Macaca fascicularis ATP6V0A1 V-type proton ATPase subunit a

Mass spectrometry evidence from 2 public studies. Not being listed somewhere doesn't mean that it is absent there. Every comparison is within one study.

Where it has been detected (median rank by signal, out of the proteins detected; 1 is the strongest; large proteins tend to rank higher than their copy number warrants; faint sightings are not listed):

- cerebral cortex	no. 120 of 5300 (1 study)
- spinal cord	no. 400 of 5200 (1 study)

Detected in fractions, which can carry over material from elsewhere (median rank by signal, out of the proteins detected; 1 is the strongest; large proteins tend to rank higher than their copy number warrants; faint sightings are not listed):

- cerebral cortex, synaptosomes	no. 140 of 7900 (1 study)